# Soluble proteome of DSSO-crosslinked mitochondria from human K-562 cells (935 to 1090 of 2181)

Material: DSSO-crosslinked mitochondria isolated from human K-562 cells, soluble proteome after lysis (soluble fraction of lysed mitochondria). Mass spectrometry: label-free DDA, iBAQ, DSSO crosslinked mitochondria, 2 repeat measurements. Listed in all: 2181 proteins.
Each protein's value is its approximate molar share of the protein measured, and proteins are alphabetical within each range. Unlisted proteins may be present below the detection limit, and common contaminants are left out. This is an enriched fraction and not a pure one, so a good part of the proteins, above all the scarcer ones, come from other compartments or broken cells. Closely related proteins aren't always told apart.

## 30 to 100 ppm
• ABCB7 – Iron-sulfur clusters transporter ABCB7, mitochondrial [O75027]; annotated in: mitochondrion
• ACADS – Short-chain specific acyl-CoA dehydrogenase, mitochondrial [P16219]; annotated in: mitochondrion
• ACOX1 – Peroxisomal acyl-coenzyme A oxidase 1 [Q15067]; annotated in: peroxisome
• ACTN4 – Alpha-actinin-4 [O43707]; annotated in: nucleus and cytoplasm
• ADPRS – ADP-ribosylhydrolase ARH3 [Q9NX46]; annotated in: nucleus and cytoplasm
• AGK – Acylglycerol kinase, mitochondrial [Q53H12]; annotated in: mitochondrion
• ALG5 – Dolichyl-phosphate beta-glucosyltransferase [Q9Y673]; annotated in: endoplasmic reticulum
• ANKHD1 – Ankyrin repeat and KH domain-containing protein 1 [Q8IWZ3]; annotated in: cytoplasm
• ANXA1 – Annexin A1 [P04083]; annotated in: nucleus and cytoplasm
• APMAP – Adipocyte plasma membrane-associated protein [Q9HDC9]; annotated in: membrane
• ARL6IP1 – ADP-ribosylation factor-like protein 6-interacting protein 1 [Q15041]; annotated in: endomembrane system and endoplasmic reticulum
• ARPC4 – Actin-related protein 2/3 complex subunit 4 [P59998]; annotated in: cytoplasm and cytoskeleton
• ASAH1 – Acid ceramidase [Q13510]; annotated in: lysosome and secreted
• ATAD1 – Outer mitochondrial transmembrane helix translocase [Q8NBU5]; annotated in: mitochondrion and peroxisome
• ATL3 – Atlastin-3 [Q6DD88]; annotated in: endoplasmic reticulum
• ATP6AP2 – Renin receptor [O75787]; annotated in: endoplasmic reticulum and lysosome
• ATP6V0D1 – V-type proton ATPase subunit d 1 [P61421]; annotated in: membrane and lysosome
• BAIAP2L1 – BAR/IMD domain-containing adapter protein 2-like 1 [Q9UHR4]; annotated in: cytoplasm and cytoskeleton
• BNIP1 – Vesicle transport protein SEC20 [Q12981]; annotated in: endoplasmic reticulum and mitochondrion
• CACYBP – Calcyclin-binding protein [Q9HB71]; annotated in: nucleus and cytoplasm
• CCT4 – T-complex protein 1 subunit delta [P50991]; annotated in: cytoplasm and melanosome
• CCT5 – T-complex protein 1 subunit epsilon [P48643]; annotated in: cytoplasm and cytoskeleton
• CD151 – CD151 antigen [P48509]; annotated in: cell membrane
• CD58 – Lymphocyte function-associated antigen 3 [P19256]; annotated in: cell membrane
• CD63 – CD63 antigen [P08962]; annotated in: cell membrane and lysosome
• CD81 – CD81 antigen [P60033]; annotated in: cell membrane and basolateral cell membrane
• CDKAL1 – Threonylcarbamoyladenosine tRNA methylthiotransferase [Q5VV42]; annotated in: endoplasmic reticulum
• CERS2 – Ceramide synthase 2 [Q96G23]; annotated in: endoplasmic reticulum
• CISD3 – CDGSH iron-sulfur domain-containing protein 3, mitochondrial [P0C7P0]; annotated in: mitochondrion
• CLTC – Clathrin heavy chain 1 [Q00610]; annotated in: cytoplasmic vesicle membrane and membrane
• CNTRL – Centriolin [Q7Z7A1]; annotated in: cytoplasm and cytoskeleton
• COL18A1 – Collagen alpha-1(XVIII) chain [P39060]; annotated in: secreted and extracellular space
• COQ7 – NADPH-dependent 3-demethoxyubiquinone 3-hydroxylase, mitochondrial [Q99807]; annotated in: mitochondrion and nucleus
• CPQ – Carboxypeptidase Q [Q9Y646]; annotated in: endoplasmic reticulum and Golgi
• DCAKD – Dephospho-CoA kinase domain-containing protein [Q8WVC6]
• DHCR24 – Delta(24)-sterol reductase [Q15392]; annotated in: endoplasmic reticulum and Golgi
• DNAJC11 – DnaJ homolog subfamily C member 11 [Q9NVH1]; annotated in: mitochondrion
• DNAJC5 – DnaJ homolog subfamily C member 5 [Q9H3Z4]; annotated in: cytoplasm and cytosol
• DPAGT1 – UDP-N-acetylglucosamine--dolichyl-phosphate N-acetylglucosaminephosphotransferase [Q9H3H5]; annotated in: endoplasmic reticulum
• DPP7 – Dipeptidyl peptidase 2 [Q9UHL4]; annotated in: lysosome and cytoplasmic vesicle
• EMC10 – ER membrane protein complex subunit 10 [Q5UCC4]; annotated in: endoplasmic reticulum and secreted
• ERGIC3 – Endoplasmic reticulum-Golgi intermediate compartment protein 3 [Q9Y282]; annotated in: endoplasmic reticulum and Golgi
• FAHD2A – Oxaloacetate tautomerase FAHD2A, mitochondrial [Q96GK7]; annotated in: mitochondrion
• FAM178B – Protein FAM178B [Q8IXR5]
• FAM20B – Glycosaminoglycan xylosylkinase [O75063]; annotated in: Golgi
• FASTKD3 – FAST kinase domain-containing protein 3, mitochondrial [Q14CZ7]; annotated in: mitochondrion
• FDPS – Farnesyl pyrophosphate synthase [P14324]; annotated in: cytoplasm
• FKBP1A – Peptidyl-prolyl cis-trans isomerase FKBP1A [P62942]; annotated in: cytoplasm and cytosol
• FLAD1 – FAD synthase [Q8NFF5]; annotated in: mitochondrion and cytoplasm
• FUNDC2 – FUN14 domain-containing protein 2 [Q9BWH2]; annotated in: mitochondrion and nucleus
• GCAT – 2-amino-3-ketobutyrate coenzyme A ligase, mitochondrial [O75600]; annotated in: mitochondrion and nucleus
• GFM2 – Ribosome-releasing factor 2, mitochondrial [Q969S9]; annotated in: mitochondrion
• GLG1 – Golgi apparatus protein 1 [Q92896]; annotated in: Golgi and cytoplasm
• GLO1 – Lactoylglutathione lyase [Q04760]
• GNA11 – Guanine nucleotide-binding protein subunit alpha-11 [P29992]; annotated in: cell membrane and cytoplasm
• H1-5 – Histone H1.5 [P16401]; annotated in: nucleus and chromosome
• H2AX – Histone H2AX [P16104]; annotated in: nucleus and chromosome
• HCCS – Holocytochrome c-type synthase [P53701]; annotated in: mitochondrion and membrane
• HIP1R – Huntingtin-interacting protein 1-related protein [O75146]; annotated in: cytoplasm and perinuclear region
• HSPB1 – Heat shock protein beta-1 [P04792]; annotated in: cytoplasm and nucleus
• IBA57 – Iron-sulfur cluster assembly factor IBA57, mitochondrial [Q5T440]; annotated in: mitochondrion
• ICAM1 – Intercellular adhesion molecule 1 [P05362]; annotated in: membrane
• IFI30 – Gamma-interferon-inducible lysosomal thiol reductase [P13284]; annotated in: secreted and lysosome
• IGFBP4 – Insulin-like growth factor-binding protein 4 [P22692]; annotated in: secreted
• KYAT3 – Kynurenine--oxoglutarate transaminase 3 [Q6YP21]
• MAP1LC3B2/MAP1LC3B/MAP1LC3A – Microtubule-associated protein 1 light chain 3 beta 2 [A6NCE7]; annotated in: cytoplasmic vesicle and autophagosome membrane
• MECR – Enoyl-[acyl-carrier-protein] reductase, mitochondrial [Q9BV79]; annotated in: mitochondrion and cytoplasm
• MGME1 – Mitochondrial genome maintenance exonuclease 1 [Q9BQP7]; annotated in: mitochondrion
• MOGS – Mannosyl-oligosaccharide glucosidase [Q13724]; annotated in: endoplasmic reticulum
• MRPL42 – Large ribosomal subunit protein mL42 [Q9Y6G3]; annotated in: mitochondrion
• MRPL51 – Large ribosomal subunit protein mL51 [Q4U2R6]; annotated in: mitochondrion
• MRPS24 – Small ribosomal subunit protein uS3m [Q96EL2]; annotated in: mitochondrion
• MT-ATP8 – ATP synthase F(0) complex subunit 8 [P03928]; annotated in: mitochondrion
• MTCH1 – Mitochondrial carrier homolog 1 [Q9NZJ7]; annotated in: mitochondrion
• MTDH – Protein LYRIC [Q86UE4]; annotated in: endoplasmic reticulum and nucleus
• MTX2 – Metaxin-2 [O75431]; annotated in: mitochondrion
• MYL3 – Myosin light chain 3 [P08590]
• NCSTN – Nicastrin [Q92542]; annotated in: membrane and cytoplasmic vesicle membrane
• NDUFA11 – NADH dehydrogenase [ubiquinone] 1 alpha subcomplex subunit 11 [Q86Y39]; annotated in: mitochondrion
• NDUFAF5 – Arginine-hydroxylase NDUFAF5, mitochondrial [Q5TEU4]; annotated in: mitochondrion
• NDUFAF7 – Protein arginine methyltransferase NDUFAF7, mitochondrial [Q7L592]; annotated in: mitochondrion
• NDUFB3 – NADH dehydrogenase [ubiquinone] 1 beta subcomplex subunit 3 [O43676]; annotated in: mitochondrion
• NDUFV3 – NADH dehydrogenase [ubiquinone] flavoprotein 3, mitochondrial [P56181]; annotated in: mitochondrion
• NUDT8 – Mitochondrial coenzyme A diphosphatase NUDT8 [Q8WV74]; annotated in: mitochondrion
• NUP210 – Nuclear pore membrane glycoprotein 210 [Q8TEM1]; annotated in: nucleus and nuclear pore complex
• P4HA2 – Prolyl 4-hydroxylase subunit alpha-2 [O15460]; annotated in: endoplasmic reticulum
• PCBP2 – Poly(rC)-binding protein 2 [Q15366]; annotated in: nucleus and cytoplasm
• PEBP1 – Phosphatidylethanolamine-binding protein 1 [P30086]; annotated in: cytoplasm
• PGAM1 – Phosphoglycerate mutase 1 [P18669]
• POGLUT3 – Protein O-glucosyltransferase 3 [Q7Z4H8]; annotated in: endoplasmic reticulum
• POLRMT – DNA-directed RNA polymerase, mitochondrial [O00411]; annotated in: mitochondrion
• PRCP – Lysosomal Pro-X carboxypeptidase [P42785]; annotated in: lysosome
• PROCR – Endothelial protein C receptor [Q9UNN8]; annotated in: membrane
• PSMA5 – Proteasome subunit alpha type-5 [P28066]; annotated in: cytoplasm and nucleus
• PTGES3 – Prostaglandin E synthase 3 [Q15185]; annotated in: cytoplasm
• PTTG1IP – Pituitary tumor-transforming gene 1 protein-interacting protein [P53801]; annotated in: membrane and cytoplasm
• RAB5A – Ras-related protein Rab-5A [P20339]; annotated in: cell membrane and early endosome membrane
• RAC2 – Ras-related C3 botulinum toxin substrate 2 [P15153]; annotated in: cytoplasm
• RAP1A – Ras-related protein Rap-1A [P62834]; annotated in: cell membrane and cytoplasm
• RDH13 – Retinol dehydrogenase 13 [Q8NBN7]; annotated in: mitochondrion
• RDH14 – Retinol dehydrogenase 14 [Q9HBH5]
• REXO2 – Oligoribonuclease, mitochondrial [Q9Y3B8]; annotated in: mitochondrion and cytoplasm
• RHOC – Rho-related GTP-binding protein RhoC [P08134]; annotated in: cell membrane and cleavage furrow
• RNF5 – E3 ubiquitin-protein ligase RNF5 [Q99942]; annotated in: cell membrane and mitochondrion
• RPS21 – Small ribosomal subunit protein eS21 [P63220]; annotated in: cytoplasm and cytosol
• RTN4IP1 – NAD(P)H oxidoreductase RTN4IP1, mitochondrial [Q8WWV3]; annotated in: mitochondrion
• SCD – Stearoyl-CoA desaturase [O00767]; annotated in: endoplasmic reticulum
• SDCBP – Syntenin-1 [O00560]; annotated in: cell junction and focal adhesion
• SDHC – Succinate dehydrogenase cytochrome b560 subunit, mitochondrial [Q99643]; annotated in: mitochondrion
• SDHD – Succinate dehydrogenase [ubiquinone] cytochrome b small subunit, mitochondrial [O14521]; annotated in: mitochondrion
• SEC63 – Translocation protein SEC63 homolog [Q9UGP8]; annotated in: endoplasmic reticulum
• SEPTIN11 – Septin-11 [Q9NVA2]; annotated in: cytoplasm and cytoskeleton
• SERBP1 – SERPINE1 mRNA-binding protein 1 [Q8NC51]; annotated in: cytoplasm and nucleus
• SLC25A20 – Mitochondrial carnitine/acylcarnitine carrier protein [O43772]; annotated in: mitochondrion
• SLC25A21 – Mitochondrial 2-oxodicarboxylate carrier [Q9BQT8]; annotated in: mitochondrion
• SLC25A22 – Mitochondrial glutamate carrier 1 [Q9H936]; annotated in: mitochondrion
• SLC25A4 – ADP/ATP translocase 1 [P12235]; annotated in: mitochondrion and membrane
• SLC2A3/SLC2A14 – Solute carrier family 2, facilitated glucose transporter member 3 [P11169]; annotated in: cell membrane and perikaryon
• SLC35B2 – Adenosine 3'-phospho 5'-phosphosulfate transporter 1 [Q8TB61]; annotated in: Golgi
• SMG1 – Serine/threonine-protein kinase SMG1 [Q96Q15]; annotated in: nucleus and cytoplasm
• SMIM1 – Small integral membrane protein 1 [B2RUZ4]; annotated in: cell membrane
• SMIM13 – Small integral membrane protein 13 [P0DJ93]; annotated in: membrane
• SPR – Sepiapterin reductase [P35270]; annotated in: cytoplasm
• STIM1 – Stromal interaction molecule 1 [Q13586]; annotated in: cell membrane and endoplasmic reticulum
• STT3B – Dolichyl-diphosphooligosaccharide--protein glycosyltransferase subunit STT3B [Q8TCJ2]; annotated in: endoplasmic reticulum
• SYNCRIP – Heterogeneous nuclear ribonucleoprotein Q [O60506]; annotated in: cytoplasm and microsome
• SYNGR2 – Synaptogyrin-2 [O43760]; annotated in: cytoplasmic vesicle membrane and cytoplasmic vesicle
• TBCA – Tubulin-specific chaperone A [O75347]; annotated in: cytoplasm and cytoskeleton
• TECR – Very-long-chain enoyl-CoA reductase [Q9NZ01]; annotated in: endoplasmic reticulum
• TIMM17B – Mitochondrial import inner membrane translocase subunit Tim17-B [O60830]; annotated in: mitochondrion
• TIMM22 – Mitochondrial import inner membrane translocase subunit Tim22 [Q9Y584]; annotated in: mitochondrion
• TLR5 – Toll-like receptor 5 [O60602]; annotated in: cell membrane
• TM9SF1 – Transmembrane 9 superfamily member 1 [O15321]; annotated in: lysosome and cytoplasmic vesicle
• TM9SF4 – Transmembrane 9 superfamily member 4 [Q92544]; annotated in: membrane and Golgi
• TMED5 – Transmembrane emp24 domain-containing protein 5 [Q9Y3A6]; annotated in: endoplasmic reticulum and Golgi
• TMEM106B – Transmembrane protein 106B [Q9NUM4]; annotated in: late endosome membrane and lysosome
• TMEM205 – Transmembrane protein 205 [Q6UW68]; annotated in: membrane
• TMEM43 – Transmembrane protein 43 [Q9BTV4]; annotated in: endoplasmic reticulum and nucleus
• TMPO – Lamina-associated polypeptide 2, isoforms beta/gamma [P42167]; annotated in: nucleus and cytoplasm
• TMT1A – Thiol S-methyltransferase TMT1A [Q9H8H3]; annotated in: lipid droplet and endoplasmic reticulum
• TMUB2 – Transmembrane and ubiquitin-like domain-containing protein 2 [Q71RG4]; annotated in: membrane
• TOR1A – Torsin-1A [O14656]; annotated in: endoplasmic reticulum and nucleus
• TOR1AIP1 – Torsin-1A-interacting protein 1 [Q5JTV8]; annotated in: nucleus
• TPM3 – Tropomyosin alpha-3 chain [P06753]; annotated in: cytoplasm and cytoskeleton
• TRIM28 – Transcription intermediary factor 1-beta [Q13263]; annotated in: nucleus
• TRIM4 – E3 ubiquitin-protein ligase TRIM4 [Q9C037]; annotated in: cytoplasm
• TRPV2 – Transient receptor potential cation channel subfamily V member 2 [Q9Y5S1]; annotated in: cell membrane and cytoplasm
• TSPO – Translocator protein [P30536]; annotated in: mitochondrion
• UBE2L3/UBE2L5 – Ubiquitin-conjugating enzyme E2 L3 [P68036]; annotated in: nucleus and cytoplasm
• VASP – Vasodilator-stimulated phosphoprotein [P50552]; annotated in: cytoplasm and cytoskeleton
• VCP – Transitional endoplasmic reticulum ATPase [P55072]; annotated in: cytoplasm and cytosol
• XRCC6 – X-ray repair cross-complementing protein 6 [P12956]; annotated in: nucleus and chromosome
• YIPF3 – Protein YIPF3 [Q9GZM5]; annotated in: cell membrane and cytoplasm
• YWHAB – 14-3-3 protein beta/alpha [P31946]; annotated in: cytoplasm and melanosome
• YWHAH – 14-3-3 protein eta [Q04917]
• ZFPL1 – Zinc finger protein-like 1 [O95159]; annotated in: Golgi